## COPB1 – Coatomer subunit beta in Oryctolagus cuniculus

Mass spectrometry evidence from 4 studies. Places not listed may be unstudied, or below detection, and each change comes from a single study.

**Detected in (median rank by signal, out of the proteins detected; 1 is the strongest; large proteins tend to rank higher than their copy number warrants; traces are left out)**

heart left ventricle	no. 810 of 4300 (1 study)
liver	no. 420 of 800 (2 studies)
liver (Oryctolagus cuniculus with Rabbit haemorrhagic disease virus)	no. 660 of 1200 (1 study)